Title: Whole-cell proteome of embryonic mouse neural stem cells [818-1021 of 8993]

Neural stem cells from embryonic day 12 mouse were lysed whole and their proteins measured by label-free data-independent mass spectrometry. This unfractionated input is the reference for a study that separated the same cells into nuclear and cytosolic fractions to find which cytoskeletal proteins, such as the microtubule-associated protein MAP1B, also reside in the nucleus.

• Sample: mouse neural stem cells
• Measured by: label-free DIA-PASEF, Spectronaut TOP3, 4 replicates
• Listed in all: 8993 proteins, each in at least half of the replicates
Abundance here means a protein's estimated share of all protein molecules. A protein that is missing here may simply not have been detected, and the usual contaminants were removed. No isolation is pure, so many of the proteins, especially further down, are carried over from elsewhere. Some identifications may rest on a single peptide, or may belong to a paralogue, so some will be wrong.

• Cdc16 Cell division cycle protein 16 homolog	0.024%
• Psmd12 26S proteasome non-ATPase regulatory subunit 12	0.024%
• Cmpk1 UMP-CMP kinase	0.024%, known location: nucleus and cytoplasm
• Arl3 ADP-ribosylation factor-like protein 3	0.024%, known location: Golgi and cytoplasm
• Ube2d3 Ubiquitin-conjugating enzyme E2 D3	0.024%, known location: cell membrane and endosome membrane
• Nxf1 Nuclear RNA export factor 1	0.024%, known location: nucleus and nucleoplasm
• Gstm5 Glutathione S-transferase Mu 5	0.024%, known location: cytoplasm
• Crabp2 Cellular retinoic acid-binding protein 2	0.024%, known location: cytoplasm and endoplasmic reticulum
• Cyrib CYFIP-related Rac1 interactor B	0.024%, known location: membrane and mitochondrion
• Sart1 U4/U6.U5 tri-snRNP-associated protein 1	0.024%, known location: nucleus
• Hdac2 Histone deacetylase 2	0.024%, known location: nucleus and cytoplasm
• Rsl1d1 Ribosomal L1 domain-containing protein 1	0.024%, known location: nucleus and nucleolus
• Tuba1c Tubulin alpha-1C chain	0.024%, known location: cytoplasm and cytoskeleton
• Klc1 Kinesin light chain 1	0.024%, known location: cell projection and growth cone
• Pan2 PAN2-PAN3 deadenylation complex catalytic subunit Pan2	0.024%, known location: cytoplasm and p-body
• Gpd2 Glycerol-3-phosphate dehydrogenase, mitochondrial	0.024%, known location: mitochondrion
• Mob4 MOB-like protein phocein	0.024%, known location: cytoplasm and perinuclear region
• Echs1 Enoyl-CoA hydratase, mitochondrial	0.024%, known location: mitochondrion
• Snrpf Small nuclear ribonucleoprotein F	0.024%, known location: cytoplasm and cytosol
• Ipo4 Importin-4	0.024%, known location: cytoplasm and nucleus
• Rpl39 Large ribosomal subunit protein eL39	0.024%, known location: cytoplasm
• Dcaf7 DDB1- and CUL4-associated factor 7	0.024%, known location: cytoplasm and nucleus
• Gpc4 Glypican-4	0.024%, known location: cell membrane and secreted
• Rufy3 Protein RUFY3	0.024%, known location: cytoplasm and endomembrane system
• Gcn1 Stalled ribosome sensor GCN1	0.024%, known location: cytoplasm
• Lonp1 Lon protease homolog, mitochondrial	0.024%, known location: mitochondrion
• Armc10 Armadillo repeat-containing protein 10	0.024%, known location: endoplasmic reticulum and mitochondrion
• Rhoa Transforming protein RhoA	0.024%, known location: cell membrane and cytoplasm
• Hars1 Histidine--tRNA ligase, cytoplasmic	0.024%, known location: cytoplasm
• Ctbp2 C-terminal-binding protein 2	0.024%, known location: nucleus and synapse
• Vapa Vesicle-associated membrane protein-associated protein A	0.024%, known location: endoplasmic reticulum and cell membrane
• Tubb2a Tubulin beta-2A chain	0.024%, known location: cytoplasm and cytoskeleton
• Sdf2l1 Stromal cell-derived factor 2-like protein 1	0.024%, known location: endoplasmic reticulum
• Kdm3b Lysine-specific demethylase 3B	0.023%, known location: nucleus
• Elob Elongin-B	0.023%, known location: nucleus
• Cyc1 Cytochrome c1, heme protein, mitochondrial	0.023%, known location: mitochondrion
• Hsd17b10 3-hydroxyacyl-CoA dehydrogenase type-2	0.023%, known location: mitochondrion
• Napa Alpha-soluble NSF attachment protein	0.023%, known location: cell membrane
• Fabp7 Fatty acid-binding protein, brain	0.023%, known location: cytoplasm
• Smc1a Structural maintenance of chromosomes protein 1A	0.023%, known location: nucleus and chromosome
• Snu13 NHP2-like protein 1	0.023%, known location: nucleus and nucleolus
• Sephs1 Selenide, water dikinase 1	0.023%, known location: cell membrane and nucleus
• Tars1 Threonine--tRNA ligase 1, cytoplasmic	0.023%, known location: cytoplasm
• Dazap1 DAZ-associated protein 1	0.023%, known location: cytoplasm and nucleus
• Tsn Translin	0.023%, known location: cytoplasm and nucleus
• Ap2a2 AP-2 complex subunit alpha-2	0.023%, known location: cell membrane and membrane
• Ehd1 EH domain-containing protein 1	0.023%, known location: recycling endosome membrane and early endosome membrane
• Usp7 Ubiquitin carboxyl-terminal hydrolase 7	0.023%, known location: nucleus and cytoplasm
• Commd4 COMM domain-containing protein 4	0.023%, known location: cytoplasm and nucleus
• Adprh ADP-ribosylhydrolase ARH1	0.023%
• Dcps m7GpppX diphosphatase	0.023%, known location: cytoplasm and nucleus
• Fis1 Mitochondrial fission 1 protein	0.023%, known location: mitochondrion and peroxisome
• Mtch2 Mitochondrial carrier homolog 2	0.023%, known location: mitochondrion
• Dctn2 Dynactin subunit 2	0.023%, known location: cytoplasm and cytoskeleton
• Gsr Glutathione reductase, mitochondrial	0.023%, known location: mitochondrion and cytoplasm
• H1-0 Histone H1.0	0.023%, known location: nucleus and chromosome
• U2surp U2 snRNP-associated SURP motif-containing protein	0.023%, known location: nucleus
• Iws1 Protein IWS1 homolog	0.023%, known location: nucleus
• Farsb Phenylalanine--tRNA ligase beta subunit	0.023%, known location: cytoplasm
• Snx6 Sorting nexin-6	0.023%, known location: early endosome membrane and cytoplasmic vesicle
• Cops4 COP9 signalosome complex subunit 4	0.023%, known location: cytoplasm and nucleus
• Rps29 Small ribosomal subunit protein uS14	0.023%, known location: cytoplasm and cytosol
• Pbk Lymphokine-activated killer T-cell-originated protein kinase	0.023%
• Bax Apoptosis regulator BAX	0.023%, known location: mitochondrion and cytoplasm
• Smarca4 SWI/SNF-related matrix-associated actin-dependent regulator of chromatin subfamily A member 4	0.023%, known location: nucleus
• Rbm12 RNA-binding protein 12	0.022%, known location: nucleus
• Gpc1 Glypican-1	0.022%, known location: cell membrane and endosome
• Kif2a Kinesin-like protein KIF2A	0.022%, known location: cytoplasm and cytoskeleton
• Pycr3 Pyrroline-5-carboxylate reductase 3	0.022%, known location: cytoplasm
• Grb10 Growth factor receptor-bound protein 10	0.022%, known location: cytoplasm
• Usp14 Ubiquitin carboxyl-terminal hydrolase 14	0.022%, known location: cytoplasm and cell membrane
• Rnf40 E3 ubiquitin-protein ligase BRE1B	0.022%, known location: nucleus
• Atp1b3 Sodium/potassium-transporting ATPase subunit beta-3	0.022%, known location: apical cell membrane and basolateral cell membrane
• Ndufb11 NADH dehydrogenase [ubiquinone] 1 beta subcomplex subunit 11, mitochondrial	0.022%, known location: mitochondrion
• Ina Alpha-internexin	0.022%
• Sri Sorcin	0.022%, known location: cytoplasm and sarcoplasmic reticulum membrane
• Pfdn6 Prefoldin subunit 6	0.022%
• Pdhb Pyruvate dehydrogenase E1 component subunit beta, mitochondrial	0.022%, known location: mitochondrion
• Txlna Alpha-taxilin	0.022%
• Pygb Glycogen phosphorylase, brain form	0.022%
• Selenoh Selenoprotein H	0.022%
• Dync1li1 Cytoplasmic dynein 1 light intermediate chain 1	0.022%, known location: cytoplasm and chromosome
• Uchl3 Ubiquitin carboxyl-terminal hydrolase isozyme L3	0.022%, known location: cytoplasm
• Rnmt mRNA cap guanine-N(7) methyltransferase	0.022%, known location: nucleus
• Epb41 Protein 4.1	0.022%, known location: nucleus and cytoplasm
• Ctnnd1 Catenin delta-1	0.022%, known location: cell junction and adherens junction
• Pfdn2 Prefoldin subunit 2	0.022%, known location: nucleus and cytoplasm
• Cdk4 Cyclin-dependent kinase 4	0.022%, known location: cytoplasm and nucleus
• Mtdh Protein LYRIC	0.022%, known location: endoplasmic reticulum and nucleus
• Tubb1 Tubulin beta-1 chain	0.022%, known location: cytoplasm and cytoskeleton
• Arpc5l Actin-related protein 2/3 complex subunit 5-like protein	0.022%, known location: cytoplasm and cytoskeleton
• Elp2 Elongator complex protein 2	0.022%, known location: cytoplasm and nucleus
• Sfxn1 Sideroflexin-1	0.022%, known location: mitochondrion
• Map2k6 Dual specificity mitogen-activated protein kinase kinase 6	0.022%, known location: nucleus and cytoplasm
• Hells Lymphocyte-specific helicase	0.022%, known location: nucleus
• Rtf1 RNA polymerase-associated protein RTF1 homolog	0.022%, known location: nucleus and nucleoplasm
• Fkbp5 Peptidyl-prolyl cis-trans isomerase FKBP5	0.022%, known location: cytoplasm and nucleus
• Tcerg1 Transcription elongation regulator 1	0.022%, known location: nucleus
• Ctnnbl1 Beta-catenin-like protein 1	0.022%, known location: nucleus
• Ncam1 Neural cell adhesion molecule 1	0.022%, known location: cell membrane
• Dmrta2 Doublesex- and mab-3-related transcription factor A2	0.022%, known location: nucleus
• Nup214 Nuclear pore complex protein Nup214	0.022%, known location: nucleus and nuclear pore complex
• Csnk1a1 Casein kinase I isoform alpha	0.022%, known location: cytoplasm and cytoskeleton
• Recql5 ATP-dependent DNA helicase Q5	0.022%, known location: nucleus and nucleoplasm
• Septin3 Neuronal-specific septin-3	0.022%, known location: cytoplasm and cytoskeleton
• Cpsf3 Cleavage and polyadenylation specificity factor subunit 3	0.022%, known location: nucleus
• Cstf2 Cleavage stimulation factor subunit 2	0.022%, known location: nucleus
• Stt3a Dolichyl-diphosphooligosaccharide--protein glycosyltransferase subunit STT3A	0.022%, known location: endoplasmic reticulum
• Hip1 Huntingtin-interacting protein 1	0.022%, known location: cytoplasm and nucleus
• Llgl1 Lethal(2) giant larvae protein homolog 1	0.021%, known location: early endosome membrane and Golgi
• Kif4 Chromosome-associated kinesin KIF4	0.021%, known location: nucleus and chromosome
• Ndufs2 NADH dehydrogenase [ubiquinone] iron-sulfur protein 2, mitochondrial	0.021%, known location: mitochondrion
• Ddx6 Probable ATP-dependent RNA helicase DDX6	0.021%, known location: cytoplasm and p-body
• Rab27a Ras-related protein Rab-27A	0.021%, known location: membrane and melanosome
• Wdr82 WD repeat-containing protein 82	0.021%, known location: nucleus and chromosome
• Kdelr2 ER lumen protein-retaining receptor 2	0.021%, known location: endoplasmic reticulum and Golgi
• Pspc1 Paraspeckle component 1	0.021%, known location: nucleus and nucleolus
• Ogdh 2-oxoglutarate dehydrogenase complex component E1	0.021%, known location: mitochondrion and nucleus
• Uba1y Ubiquitin-like modifier-activating enzyme 1 Y	0.021%
• Scrn2 Secernin-2	0.021%
• Nckap1 Nck-associated protein 1	0.021%, known location: cell membrane and cell projection
• Ppil1 Peptidyl-prolyl cis-trans isomerase-like 1	0.021%, known location: nucleus
• Mest Mesoderm-specific transcript protein	0.021%, known location: endoplasmic reticulum
• Ndufb10 NADH dehydrogenase [ubiquinone] 1 beta subcomplex subunit 10	0.021%, known location: mitochondrion
• Tagln2 Transgelin-2	0.021%
• Inpp5f Phosphatidylinositide phosphatase SAC2	0.021%, known location: membrane and clathrin-coated pit
• Dlst Dihydrolipoyllysine-residue succinyltransferase component of 2-oxoglutarate dehydrogenase complex, mitochondrial	0.021%, known location: mitochondrion and nucleus
• Larp7 La-related protein 7	0.021%, known location: nucleus and nucleoplasm
• Cntfr Ciliary neurotrophic factor receptor subunit alpha	0.021%, known location: cell membrane
• Upf1 Regulator of nonsense transcripts 1	0.021%, known location: cytoplasm and p-body
• Ndufa10 NADH dehydrogenase [ubiquinone] 1 alpha subcomplex subunit 10, mitochondrial	0.021%, known location: mitochondrion
• Ctsd Cathepsin D	0.021%, known location: lysosome and melanosome
• Rcn2 Reticulocalbin-2	0.021%, known location: endoplasmic reticulum
• Nup98 Nuclear pore complex protein Nup98-Nup96	0.021%, known location: nucleus and nuclear pore complex
• Ap1g1 AP-1 complex subunit gamma-1	0.021%, known location: Golgi and cytoplasmic vesicle
• Ykt6 Synaptobrevin homolog YKT6	0.021%, known location: cytoplasm and cytosol
• Naa15 N-alpha-acetyltransferase 15, NatA auxiliary subunit	0.021%, known location: cytoplasm and nucleus
• Tjp1 Tight junction protein 1	0.021%, known location: cell membrane and cell junction
• Hk2 Hexokinase-2	0.021%, known location: mitochondrion and cytoplasm
• Tma7 Translation machinery-associated protein 7	0.021%
• Lrpprc Leucine-rich PPR motif-containing protein, mitochondrial	0.021%, known location: mitochondrion and nucleus
• Sf3a2 Splicing factor 3A subunit 2	0.021%, known location: nucleus
• Erlin2 Erlin-2	0.021%, known location: endoplasmic reticulum
• Tcea1 Transcription elongation factor A protein 1	0.021%, known location: nucleus
• Ap1b1 AP-1 complex subunit beta-1	0.021%, known location: cytoplasmic vesicle and clathrin-coated vesicle membrane
• Cttn Src substrate cortactin	0.021%, known location: cytoplasm and cytoskeleton
• Dpysl4 Dihydropyrimidinase-related protein 4	0.021%, known location: cytoplasm
• Samhd1 Deoxynucleoside triphosphate triphosphohydrolase SAMHD1	0.021%, known location: nucleus and chromosome
• Pold3 DNA polymerase delta subunit 3	0.021%, known location: cytoplasm and nucleus
• Eny2 Transcription and mRNA export factor ENY2	0.021%, known location: nucleus and nucleoplasm
• Txn Thioredoxin	0.021%, known location: nucleus and cytoplasm
• Pwp1 Periodic tryptophan protein 1 homolog	0.021%, known location: nucleus and nucleolus
• Tmem167a Protein kish-A	0.021%, known location: Golgi
• Myh9 Myosin-9	0.021%, known location: cytoplasm and cytoskeleton
• Rab6a Ras-related protein Rab-6A	0.02%, known location: Golgi and cytoplasmic vesicle
• Txndc9 Thioredoxin domain-containing protein 9	0.02%, known location: cytoplasm and nucleus
• Ncbp1 Nuclear cap-binding protein subunit 1	0.02%, known location: nucleus and cytoplasm
• Elp3 Elongator complex protein 3	0.02%, known location: cytoplasm and nucleus
• Sptan1 Spectrin alpha chain, non-erythrocytic 1	0.02%, known location: cytoplasm and cytoskeleton
• Mapk3 Mitogen-activated protein kinase 3	0.02%, known location: cytoplasm and nucleus
• Wdr18 WD repeat-containing protein 18	0.02%, known location: nucleus and nucleolus
• Ndufs3 NADH dehydrogenase [ubiquinone] iron-sulfur protein 3, mitochondrial	0.02%, known location: mitochondrion
• Rpl10 Large ribosomal subunit protein uL16	0.02%, known location: cytoplasm
• Tra2a Transformer-2 protein homolog alpha	0.02%, known location: nucleus
• Rala Ras-related protein Ral-A	0.02%, known location: cell membrane and cleavage furrow
• Rfc5 Replication factor C subunit 5	0.02%, known location: nucleus
• Snrnp40 U5 small nuclear ribonucleoprotein 40 kDa protein	0.02%, known location: nucleus
• Anxa5 Annexin A5	0.02%
• Hat1 Histone acetyltransferase type B catalytic subunit	0.02%, known location: nucleus and mitochondrion
• Psmd5 26S proteasome non-ATPase regulatory subunit 5	0.02%
• Pycr2 Pyrroline-5-carboxylate reductase 2	0.02%, known location: cytoplasm and mitochondrion
• Suclg1 Succinate--CoA ligase [ADP/GDP-forming] subunit alpha, mitochondrial	0.02%, known location: mitochondrion
• Enah Protein enabled homolog	0.02%, known location: cytoplasm and cytoskeleton
• Dynlrb1 Dynein light chain roadblock-type 1	0.02%, known location: cytoplasm and cytoskeleton
• Drap1 Dr1-associated corepressor	0.02%, known location: nucleus
• Ncbp2 Nuclear cap-binding protein subunit 2	0.02%, known location: nucleus and cytoplasm
• Ranbp2 E3 SUMO-protein ligase RanBP2	0.02%, known location: nucleus and nuclear pore complex
• Nsdhl Sterol-4-alpha-carboxylate 3-dehydrogenase, decarboxylating	0.02%, known location: endoplasmic reticulum and lipid droplet
• Pym1 Partner of Y14 and mago	0.02%, known location: cytoplasm and nucleus
• Glyr1 Cytokine-like nuclear factor N-PAC	0.02%, known location: nucleus and chromosome
• Ptx3 Pentraxin-related protein PTX3	0.02%, known location: secreted
• Lsm6 U6 snRNA-associated Sm-like protein LSm6	0.02%, known location: cytoplasm and nucleus
• Atp5pb ATP synthase peripheral stalk subunit b, mitochondrial	0.02%, known location: mitochondrion
• Fam162a Protein FAM162A	0.02%, known location: mitochondrion
• Umps Uridine 5'-monophosphate synthase	0.02%
• Snx1 Sorting nexin-1	0.02%, known location: endosome membrane and Golgi
• Oga Protein O-GlcNAcase	0.02%, known location: cytoplasm and nucleus
• G3bp2 Ras GTPase-activating protein-binding protein 2	0.02%, known location: cytoplasm and stress granule
• Akr1a1 Aldo-keto reductase family 1 member A1	0.02%, known location: cytoplasm and cytosol
• Acaca Acetyl-CoA carboxylase 1	0.02%, known location: cytoplasm and cytosol
• Cops5 COP9 signalosome complex subunit 5	0.02%, known location: cytoplasm and cytosol
• Sf3a1 Splicing factor 3A subunit 1	0.02%, known location: nucleus
• Cpsf7 Cleavage and polyadenylation specificity factor subunit 7	0.02%, known location: nucleus and cytoplasm
• Sart3 Spliceosome associated factor 3, U4/U6 recycling protein	0.02%, known location: nucleus and nucleoplasm
• Gsto1 Glutathione S-transferase omega-1	0.02%, known location: cytoplasm and cytosol
• Ndufs7 NADH dehydrogenase [ubiquinone] iron-sulfur protein 7, mitochondrial	0.02%, known location: mitochondrion
• Cirbp Cold-inducible RNA-binding protein	0.02%, known location: nucleus and nucleoplasm
• Hsd17b12 Very-long-chain 3-oxoacyl-CoA reductase	0.02%, known location: endoplasmic reticulum
• Strbp Spermatid perinuclear RNA-binding protein	0.02%, known location: cytoplasm and cytoskeleton
• Rps27l Small ribosomal subunit protein eS27-like	0.02%
• Fbxw8 F-box/WD repeat-containing protein 8	0.02%, known location: cytoplasm and perinuclear region
• Npm3 Nucleoplasmin-3	0.02%, known location: nucleus and nucleolus
• Ppme1 Protein phosphatase methylesterase 1	0.02%
• Dach1 Dachshund homolog 1	0.02%, known location: nucleus